# SLK – STE20-like serine/threonine-protein kinase, Homo sapiens (entries 1 to 246 of 985)

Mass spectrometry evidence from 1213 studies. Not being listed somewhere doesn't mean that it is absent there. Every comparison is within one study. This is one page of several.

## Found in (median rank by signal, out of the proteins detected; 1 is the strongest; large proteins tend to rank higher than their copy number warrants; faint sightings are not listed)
urothelial cells (Homo sapiens with BK polyomavirus) — #130 of 7500 (1 study)
urothelial cells — #140 of 7500 (1 study)
HaCaT cells (Homo sapiens with Human alphaherpesvirus 1) — #130 of 5800 (1 study)
LM2 cells — #170 of 7400 (1 study)
SNU-C5 cells — #180 of 8000 (1 study)
SNU-C5 cells (Homo sapiens with Escherichia coli) — #190 of 9100 (1 study)
ovarian clear cell carcinoma cells — #170 of 6100 (1 study)
NCI-H929 cells — #210 of 8500 (1 study)
testis — #180 of 5700 (1 study)
mammary epithelial and breast cancer cell lines — #190 of 4300 (1 study)
HFFF2 cells (Homo sapiens with Human betaherpesvirus 5) — #260 of 6800 (1 study)
fibroblasts (Homo sapiens with Murine respirovirus) — #280 of 7300 (1 study)
NCI-H1568 cells — #300 of 7200 (1 study)
KM12L4a cells — #270 of 5600 (1 study)
KBM-7 cells — #320 of 7500 (1 study)
A549-hACE2 cells (Homo sapiens with Severe acute respiratory syndrome coronavirus 2) — #310 of 6700 (1 study)
GP2d cells — #300 of 6200 (1 study)
SCC61 cells — #230 of 3300 (1 study)
iPSC-derived retinal pigment epithelium — #350 of 7600 (1 study)
A549-hACE2 cells — #330 of 6700 (1 study)
NALM-6 cells — #360 of 8100 (1 study)
THP-1 macrophages (Homo sapiens with Vaccinia virus) — #350 of 7200 (1 study)
luminal progenitor cells — #320 of 5800 (1 study)
gingival fibroblasts (Homo sapiens with Human alphaherpesvirus 1) — #300 of 5200 (1 study)
embryoid bodies — #380 of 7200 (1 study)
renal proximal tubular epithelial cells — #400 of 7500 (1 study)
prefrontal cortex — #420 of 8500 (1 study)
GSC456 glioblastoma stem cells — #390 of 7000 (1 study)
BT-549 cells — #360 of 5900 (4 studies, 160 to 1500)
placenta barrier model — #390 of 7000 (1 study)
cultured breast cell line — #400 of 6900 (1 study)
HCCLM3 cells — #370 of 5800 (1 study)
renal proximal tubular epithelial cells (Homo sapiens with BK polyomavirus) — #430 of 7500 (1 study)
SQ20B cells — #280 of 3200 (1 study)
A549 cells (Homo sapiens with Simian adenovirus Y25 with Severe acute respiratory syndrome coronavirus 2) — #420 of 6400 (1 study)
HFFF2 cells — #420 of 6700 (1 study)
TEX cells — #430 of 6800 (1 study)
kidney tubular epithelial cells — #530 of 9200 (1 study)
midbrain organoids — #440 of 6300 (1 study)
mesenchymal stem cells — #460 of 6900 (2 studies, 190 to 740)
esophageal epithelium — #280 of 2500 (1 study)
HFFF-TERT fibroblasts — #470 of 6900 (2 studies, 270 to 680)
synovial membrane — #480 of 7000 (1 study)
HFFF-TERT fibroblasts (Homo sapiens with Vaccinia virus) — #490 of 6900 (2 studies, 290 to 680)
HFFF-TERT fibroblasts (Homo sapiens with Human betaherpesvirus 5) — #500 of 7000 (2 studies, 210 to 790)
ABC-1 cells — #340 of 3300 (1 study)
retinal pigment epithelium — #500 of 7100 (1 study)
osteosarcoma cells — #510 of 7100 (1 study)
iPSC-derived cardioids — #410 of 4600 (1 study)
mesangial cells — #500 of 6800 (1 study)
bronchial epithelial cells (Homo sapiens with Severe acute respiratory syndrome-related coronavirus) — #460 of 5400 (1 study)
tumor — #490 of 6200 (1 study)
RERF-LC-KJ cells — #360 of 3300 (1 study)
HLE-B3 cells — #440 of 4600 (1 study)
pleura — #490 of 5500 (1 study)
OCI-Ly1 cells — #590 of 7900 (1 study)
MRC-5 cells (Homo sapiens with Simian adenovirus Y25 with Severe acute respiratory syndrome coronavirus 2) — #520 of 5900 (1 study)
LS180 cells — #700 of 11000 (1 study)
mammary xenograft tumor (Homo sapiens with Mus musculus) — #610 of 8100 (1 study)
cervical squamous cell carcinoma cells — #540 of 6300 (1 study)
bronchial epithelial cells (Homo sapiens with Severe acute respiratory syndrome coronavirus 2) — #520 of 5400 (1 study)
fibroblasts (Homo sapiens with human cytomegalovirus) — #580 of 6600 (1 study)
iPSC-derived neural cells — #650 of 8300 (1 study)
SUIT-2.028 cells — #310 of 1700 (1 study)
pericytes (Homo sapiens with Severe acute respiratory syndrome coronavirus 2) — #620 of 6500 (1 study)
KM12C cells — #640 of 6800 (1 study)
RC-K8 cells — #700 of 7800 (1 study)
Kasumi-1 cells — #560 of 5000 (2 studies, 220 to 900)
osteoblasts — #670 of 7100 (1 study)
pericytes (Homo sapiens with Human immunodeficiency virus 1 with Severe acute respiratory syndrome coronavirus 2) — #640 of 6500 (1 study)
HMy2.C1R cells — #710 of 7700 (1 study)
HEK293 Flp-In cells — #740 of 8400 (1 study)
uterine fluid — #400 of 2400 (1 study)
LS1034 cells — #720 of 7900 (1 study)
1BR3-hTERT cells — #710 of 7400 (1 study)
intestinal epithelial cell monolayers — #620 of 5500 (1 study)
AsPC-1 cells — #540 of 4000 (3 studies, 520 to 800)
honeycomb cyst airway — #510 of 3500 (1 study)
bronchial epithelial cells — #520 of 3700 (3 studies, 480 to 750)
DKFZ-BT40 cells — #650 of 5600 (1 study)
Purkinje cells — #510 of 3400 (1 study)
OVCAR-8 cells — #700 of 6300 (2 studies, 450 to 950)
KM12SM cells — #720 of 6700 (1 study)
iPSC-derived astrocytes (Homo sapiens with JC polyomavirus) — #780 of 7600 (1 study)
enteroids — #710 of 6300 (1 study)
CD34+ hematopoietic stem/progenitor cells — #750 of 7000 (1 study)
pancreatic neuroendocrine neoplasm — #750 of 7000 (1 study)
PSN1 cells — #860 of 8900 (1 study)
CHME3 cells — #560 of 3800 (1 study)
Hs 766T cells — #450 of 2400 (2 studies, 410 to 480)
iPSC-derived neuronal cells — #800 of 7600 (1 study)
MEL202 R625G-DEG cells — #820 of 7900 (1 study)
pericytes — #750 of 6500 (1 study)
T-ALL cells — #800 of 7500 (1 study)
MDA-MB-231-LM2 cells — #700 of 5600 (1 study)
U1 cells (Homo sapiens with Human immunodeficiency virus 1) — #760 of 6400 (1 study)
U937 cells — #730 of 5800 (5 studies, 340 to 1200)
hTERT RPE-1 cells — #820 of 7100 (3 studies, 280 to 1700)
1321N1 cells — #1000 of 11000 (1 study)
SCC13 cells — #660 of 4400 (1 study)
kidney tubulointerstitium — #830 of 6800 (1 study)
blood neutrophils — #590 of 3500 (10 studies, middle half 530 to 860)
SK-MEL-28 cells — #1000 of 11000 (1 study)
SW1990 cells — #840 of 7000 (1 study)
Flp-In 293 cells — #900 of 7700 (1 study)
JJN-3 cells — #950 of 8400 (1 study)
neutrophils — #570 of 3100 (4 studies, 130 to 1300)
MCF7 and T47D cells — #890 of 7400 (1 study)
endothelial cells — #690 of 4300 (1 study)
MRC-5 cells — #720 of 4700 (2 studies, 530 to 920)
JSQ-3 cells — #610 of 3300 (1 study)
giant cell tumor of bone cells — #900 of 7000 (1 study)
glomeruli — #630 of 3400 (2 studies, 440 to 810)
dermal microvascular endothelial cells — #880 of 6700 (2 studies, 180 to 1600)
A549 cells (Homo sapiens with Influenza A virus) — #900 of 7100 (4 studies, 880 to 1100)
cancer cell lines — #900 of 6900 (2 studies, 660 to 1100)
SK-OV-3 cells — #720 of 4400 (4 studies, 440 to 2200)
N/TERT keratinocytes — #760 of 4700 (1 study)
nasal epithelium ALI culture (Homo sapiens with Severe acute respiratory syndrome coronavirus 2) — #740 of 4300 (1 study)
glomerulus — #430 of 1400 (5 studies, 380 to 720)
pancreatic tumor — #990 of 7600 (3 studies, 660 to 1600)
SNU-423 cells — #920 of 6600 (1 study)
peripheral blood mononuclear cells — #890 of 6100 (4 studies, 220 to 1800)
SKOV3-IP1 cells — #910 of 6300 (1 study)
HPAC cells — #570 of 2400 (3 studies, 330 to 900)
bone marrow mesenchymal stem cells — #870 of 5500 (2 studies, 580 to 1200)
pancreatic cancer cells — #980 of 7000 (2 studies, 870 to 1100)
SUIT-2 cells — #560 of 2300 (2 studies, 530 to 590)
naive pluripotent stem cells — #770 of 4300 (1 study)
blood platelets — #600 of 2600 (4 studies, 220 to 1200)
Huh7 cells (Homo sapiens with MERS coronavirus) — #990 of 6900 (1 study)
nasal epithelium ALI culture — #780 of 4300 (1 study)
A549-ACE2 cells (Homo sapiens with Severe acute respiratory syndrome coronavirus 2) — #900 of 5700 (3 studies, 340 to 1900)
COR-L24 cells — #1100 of 8500 (1 study)
liver sinusoidal endothelial cells — #1000 of 6800 (1 study)
perirhinal cortex — #850 of 4900 (1 study)
KM12 cells — #900 of 5500 (2 studies, 100 to 1700)
MKN45 cells — #600 of 2400 (1 study)
CA1 region of hippocampus — #890 of 5300 (1 study)
Patu-T cells — #640 of 2800 (1 study)
HaCaT cells — #940 of 5800 (5 studies, 120 to 1700)
SUM159PT cells — #930 of 5600 (5 studies, 330 to 2500)
Capan-2 cells — #620 of 2400 (3 studies, 430 to 650)
MCF7-TR cells — #450 of 1300 (1 study)
LNCaP AI cells — #1000 of 6700 (1 study)
MD55A3 cells — #1100 of 7700 (1 study)
A549-ACE2 cells — #960 of 5700 (3 studies, 420 to 1800)
dermal lymphatic endothelial cells — #880 of 4600 (1 study)
A549 cells (Homo sapiens with Severe acute respiratory syndrome coronavirus 2) — #820 of 4100 (4 studies, 240 to 1600)
bone marrow plasma cells — #990 of 5900 (1 study)
HFFF-TERT fibroblasts (Homo sapiens with human cytomegalovirus) — #980 of 5800 (1 study)
SKM-1 cells — #1000 of 6000 (1 study)
MCF10A cells — #980 of 5600 (9 studies, middle half 750 to 1500)
HBEC3-KT cells — #900 of 4600 (1 study)
gastric cancer cell lines — #1200 of 7500 (1 study)
HL-60 cells — #1000 of 5500 (4 studies, 410 to 1400)
KG-1a cells — #1000 of 6000 (1 study)
metastatic pancreatic ductal adenocarcinoma tumor — #1100 of 7000 (1 study)
patient-derived tumoroids — #1100 of 6600 (1 study)
MFM223 and MDA-MB-231 cells — #1100 of 6900 (1 study)
PLB-985 cells — #1000 of 5900 (1 study)
endothelial colony forming cells — #1300 of 8300 (1 study)
MDA-MB-231 cells — #950 of 4700 (35 studies, middle half 700 to 1400)
A549 cells — #1100 of 6300 (28 studies, middle half 830 to 1800)
A431/CCKBR cells — #830 of 3500 (1 study)
Ewing sarcoma xenograft tumors (Homo sapiens with Mus musculus) — #1000 of 5600 (1 study)
HK-2 cells (Homo sapiens with Severe acute respiratory syndrome coronavirus 2) — #920 of 4300 (1 study)
iPSC-derived myoblasts — #1100 of 5700 (1 study)
Mast97 cells — #1300 of 8700 (1 study)
BT40 cells — #960 of 4600 (1 study)
cultured cancer cells — #1300 of 8300 (1 study)
SCaBER cells — #1000 of 5400 (1 study)
A673 cells — #1100 of 5900 (2 studies, 910 to 1300)
HEK293T cells (Homo sapiens with Human immunodeficiency virus 1) — #400 of 800 (1 study)
OE33 cells — #960 of 4600 (2 studies, 810 to 1100)
ME-1 cells — #1100 of 5800 (1 study)
entorhinal cortex — #990 of 4800 (1 study)
Ishikawa cells — #1000 of 5400 (2 studies, 480 to 1600)
A549 cells (Homo sapiens with Influenza B virus) — #1000 of 5300 (1 study)
saliva — #500 of 1200 (1 study)
LN-229 cells — #470 of 1100 (1 study)
blood — #850 of 3400 (1 study)
EOL-1 cells — #1100 of 5900 (1 study)
293T cells (Homo sapiens with Severe acute respiratory syndrome coronavirus 2) — #1300 of 7600 (1 study)
colon submucosa/wall — #800 of 3000 (1 study)
EBC-1 cells — #1200 of 7100 (1 study)
stem cell-derived cardiomyocyte aggregates — #930 of 4000 (1 study)
hippocampus — #960 of 4200 (3 studies, 910 to 1500)
NB1 cells — #1400 of 8300 (2 studies, 500 to 2200)
TIG-3 cells — #1200 of 6700 (1 study)
BJ-5ta cells — #1200 of 6400 (1 study)
Hs 578T cells — #1100 of 5600 (2 studies, 630 to 1600)
MDA-MB-468 cells — #1200 of 6200 (4 studies, 1100 to 1600)
nasal mucosa — #960 of 4000 (1 study)
aortic smooth muscle cells — #1100 of 5300 (1 study)
KCNR cells — #1400 of 8700 (1 study)
hCMEC/D3 cells — #1100 of 5500 (2 studies, 540 to 1700)
aortic endothelial cells — #1200 of 6100 (2 studies, 680 to 1700)
dorsolateral prefrontal cortex — #820 of 2800 (1 study)
OCI-AML2 cells — #1200 of 6100 (1 study)
SW480 and SW620 cells — #930 of 3700 (1 study)
OCI-AML5 cells — #1200 of 5900 (1 study)
TT cells — #1400 of 8100 (1 study)
MOLT-4 cells — #1200 of 5600 (2 studies, 1100 to 1200)
Panc 10.05 cells — #1100 of 5500 (1 study)
OECM-1 cells — #1300 of 6700 (1 study)
bone marrow reticulocytes — #650 of 1700 (1 study)
gingival crevicular fluid (Homo sapiens with microbial community) — #770 of 2500 (1 study)
neuroblastoma cells — #960 of 3800 (1 study)
right atrium — #1100 of 5200 (2 studies, 690 to 1600)
bone marrow stromal stem cells — #960 of 3700 (1 study)
AC16 cells (Homo sapiens with Severe acute respiratory syndrome coronavirus 2) — #1000 of 4400 (1 study)
cortical organoids — #1100 of 4900 (3 studies, 1000 to 1200)
epidermis of skin equivalent — #960 of 3700 (1 study)
T2 cells — #1100 of 4700 (1 study)
meibomian gland carcinoma cells — #980 of 3800 (1 study)
white matter — #1000 of 4100 (2 studies, 900 to 1200)
SET-2 cells — #1200 of 5900 (1 study)
trophoblast stem cells — #1200 of 5200 (2 studies, 400 to 1900)
lentoid bodies — #1500 of 8700 (1 study)
RKO cells — #1200 of 5200 (9 studies, middle half 940 to 1300)
kidney tubules — #1100 of 5000 (1 study)
NCI-H1975 cells — #1200 of 5500 (2 studies, 890 to 1500)
SK-BR-3 cells — #1200 of 5700 (2 studies, 1100 to 1400)
tear fluid — #850 of 2700 (6 studies, 360 to 1300)
K029A cells — #1300 of 6600 (1 study)
colon goblet cells — #1400 of 6800 (1 study)
ML-2 cells — #1300 of 5800 (1 study)
keratinocytes — #1000 of 4100 (6 studies, 700 to 1500)
NB4 cells — #1200 of 4900 (2 studies, 1100 to 1200)
spleen — #940 of 3200 (1 study)
DKFZ-BT66 cells — #1200 of 5700 (1 study)
C3A cells — #970 of 3400 (1 study)
low-density neutrophils — #950 of 3200 (1 study)
valve interstitial cells — #1500 of 7600 (1 study)
HT-1080 cells — #1200 of 5000 (5 studies, 890 to 2400)
skin-derived mast cells — #1100 of 4100 (1 study)
MIA PaCa-2 cells — #1200 of 5200 (11 studies, middle half 440 to 1400)
synovial fibroblasts — #1300 of 6000 (1 study)
PNT1A cells — #1200 of 5300 (1 study)
pancreatic cancer cell lines — #1000 of 3500 (1 study)
sperm — #1200 of 5000 (3 studies, 770 to 4100)
pancreatic duct-like organoids — #1200 of 5200 (2 studies, 780 to 1700)
pancreatic ductal adenocarcinoma cells — #650 of 1400 (1 study)
EA.hy926 cells — #1500 of 7900 (2 studies, 1300 to 1700)
iPSC-derived midbrain progenitor cells — #1400 of 6700 (1 study)